== Synpo2l Synaptopodin 2-like protein, Mus musculus [Q8BWB1] ==

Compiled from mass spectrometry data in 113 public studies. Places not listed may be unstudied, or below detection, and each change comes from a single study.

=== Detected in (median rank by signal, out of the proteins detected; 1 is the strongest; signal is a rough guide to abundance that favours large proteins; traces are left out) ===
• triceps brachii muscle; rank 150 of 2000 (1 study)
• extensor digitorum longus muscle; rank 340 of 3400 (2 studies, 310 to 370)
• cardiac outflow tract; rank 480 of 6200 (1 study)
• diaphragm; rank 490 of 6100 (1 study)
• soleus muscle; rank 340 of 2700 (9 studies, middle half 300 to 420)
• quadriceps muscle; rank 380 of 3100 (3 studies, 280 to 530)
• gastrocnemius muscle; rank 380 of 2700 (7 studies, 270 to 650)
• plantaris muscle; rank 140 of 300 (1 study)
• heart left ventricle; rank 400 of 2200 (5 studies, 160 to 1500)
• muscle; rank 510 of 3500 (2 studies, 200 to 830)
• flexor digitorum brevis muscle; rank 360 of 1700 (1 study)
• skeletal muscle; rank 530 of 3200 (16 studies, middle half 390 to 590)
• muscle-tendon junction; rank 540 of 3400 (1 study)
• aortic root; rank 480 of 2400 (1 study)
• tibialis anterior muscle; rank 440 of 1900 (4 studies, 380 to 660)
• rectus femoris muscle; rank 520 of 2700 (1 study)
• right atrium; rank 760 of 5500 (2 studies, 700 to 810)
• C2C12 myotubes; rank 720 of 3700 (4 studies, 250 to 1400)
• heart; rank 710 of 3500 (34 studies, middle half 470 to 900)
• left ventricle; rank 870 of 4600 (5 studies, 570 to 1200)
• left atrium; rank 940 of 5300 (2 studies, 590 to 1300)
• heart infarct border zone; rank 770 of 2900 (1 study)
• tendon; rank 950 of 3600 (1 study)
• right ventricle; rank 1100 of 4800 (4 studies, 820 to 3500)
• skeletal muscle fibers; rank 700 of 1700 (2 studies, 200 to 1200)
• cardiomyocytes; rank 810 of 1800 (3 studies, 360 to 820)
• muscle stem cells; rank 1700 of 6900 (1 study)
• primary myoblasts; rank 1700 of 5000 (2 studies, 1100 to 2200)
• tail tendon; rank 1300 of 2300 (1 study)
• thoracic aorta; rank 2600 of 7900 (1 study)
• back skin; rank 1900 of 3600 (1 study)
• forepaw; rank 2000 of 3500 (1 study)
• pelvis; rank 3500 of 6100 (1 study)
• liver; rank 3600 of 6000 (5 studies, 2300 to 3900)
• lung; rank 5700 of 8400 (3 studies, 2600 to 5800)

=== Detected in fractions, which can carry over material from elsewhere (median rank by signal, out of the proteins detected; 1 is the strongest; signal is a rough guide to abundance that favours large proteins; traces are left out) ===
• skeletal muscle, insoluble fraction; rank 190 of 1800 (1 study)
• skeletal muscle, myofibrillar fraction; rank 170 of 1100 (1 study)
• heart, membranes; rank 420 of 4900 (1 study)
• heart, decellularized extracellular matrix; rank 420 of 2600 (1 study)
• skeletal muscle, soluble fraction; rank 730 of 3100 (1 study)

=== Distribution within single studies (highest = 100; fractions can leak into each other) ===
• right atrium 100, left atrium 67, right ventricle 5, left ventricle 2
• skeletal muscle 100, muscle-tendon junction 78, tendon 34
• skeletal muscle 100, heart 43
• sciatic nerve 100, paw skin 33
• fractions of neural stem cells: nucleus 100

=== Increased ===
• Bud23 knockout (Mck-Cre) vs Cre-negative littermate control — hearts of 26-day-old Bud23 fl/fl mice — 3.3x (n=3)
• Barth syndrome model vs wild type, both given solvent — heart tissue of mice — 5.1x (n=3)
• AAV wild-type Rbm20 vs PBS, in wild-type mice — hearts of mice — 1.5x (n=4)
• Rbm20-R636Q homozygous (DCM) vs wild type, both given PBS — hearts of mice — 1.8x (n=4)
• Rbm20 P635L knock-in vs wild type — NP-40 soluble fraction of left ventricles of 14-17 week old mice — 1.6x (n=6)
• Rbm20 R636Q knock-in vs wild type — NP-40 soluble fraction of left ventricles of 14-17 week old mice — 1.7x (n=6)
• ERK inhibitor (24 h) vs DMSO — primary myoblasts isolated from mouse gastrocnemius muscle and expanded in culture — 9.6x (n=3)
• Pkp2 conditional knockout vs control — right ventricle of mice — 1.6x (n=5)

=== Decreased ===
• LmnaG609G/G609G progeria (Mmp13+/+) vs wild type — aortic arch of 10-week-old mice (formalin-fixed, paraffin-embedded) — 2.1x (n=5)
• sorafenib vs DMSO — C2C12 mouse myotubes — 5x (n=3)
• COX10 knockout vs wild type — gastrocnemius muscle of adult male mice — 1.7x (n=3)

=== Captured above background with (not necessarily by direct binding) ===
• FLNc d18-21 pull-down vs FLNc d1-3 pull-down — pull-downs with recombinant human FLNc domains from lysates of differentiated mouse C2 myotubes — 49x (n=5)

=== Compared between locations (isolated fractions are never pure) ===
• left atrium vs left ventricle — heart tissue of mice — 25x higher (n=3)
• nucleus vs whole cell input — mouse neural stem cells — quantified only in nucleus (n=4)
• nucleus vs cytosol — mouse neural stem cells — quantified only in nucleus (n=4)
• right atrium vs right ventricle — heart tissue of mice — 22x higher (n=3)
• tendon vs central muscle — soleus muscle of mice, dissected into parts — 3x lower (n=4)
• tendon vs muscle-tendon junction — soleus muscle of mice, dissected into parts — 2.5x lower (n=4)

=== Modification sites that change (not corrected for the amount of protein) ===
• S140 phosphorylation (Q8BWB1): ErbB2 knock-in with ERRα knockout vs wild type — hearts of 15-week-old male FVB mice — 2.5x lower (n=5)
• S368 phosphorylation (Q8BWB1): ErbB2 knock-in with ERRα knockout vs wild type — hearts of 15-week-old male FVB mice — quantified only in KI:KO (n=5)
• S371 phosphorylation (Q8BWB1): ErbB2 knock-in with ERRα knockout vs wild type — hearts of 15-week-old male FVB mice — quantified only in KI:KO (n=5)
• S675 phosphorylation (Q8BWB1): compound 258 (30 min) vs vehicle (30 min) — muscle bundles of mice — 1.7x lower (n=5)
• S787 phosphorylation (Q8BWB1): ErbB2 knock-in with ERRα knockout vs wild type — hearts of 15-week-old male FVB mice — 1.7x lower (n=5)
• S890 phosphorylation (Q8BWB1): compound 258 (2 h) vs vehicle (2 h) — muscle bundles of mice — 6.9x higher (n=5)
• S890 phosphorylation (Q8BWB1): compound 258 (30 min) vs vehicle (30 min) — muscle bundles of mice — 6.7x higher (n=5)
• T138 phosphorylation (Q8BWB1): ErbB2 knock-in with ERRα knockout vs wild type — hearts of 15-week-old male FVB mice — 1.7x lower (n=5)
• T710 phosphorylation (Q8BWB1): ERRα knockout vs wild type — hearts of 15-week-old male FVB mice — 6.3x higher (n=5)
• T710 phosphorylation (Q8BWB1): ErbB2 knock-in with ERRα knockout vs wild type — hearts of 15-week-old male FVB mice — 4.2x higher (n=5)
• T718 phosphorylation (Q8BWB1): ErbB2 knock-in with ERRα knockout vs wild type — hearts of 15-week-old male FVB mice — 7.8x higher (n=5)
• T891 phosphorylation (Q8BWB1): compound 258 (2 h) vs vehicle (2 h) — muscle bundles of mice — 5.6x higher (n=5)
• T891 phosphorylation (Q8BWB1): compound 258 (30 min) vs vehicle (30 min) — muscle bundles of mice — 7x higher (n=5)
• Y135 phosphorylation (Q8BWB1): ErbB2 knock-in with ERRα knockout vs wild type — hearts of 15-week-old male FVB mice — 3x lower (n=5)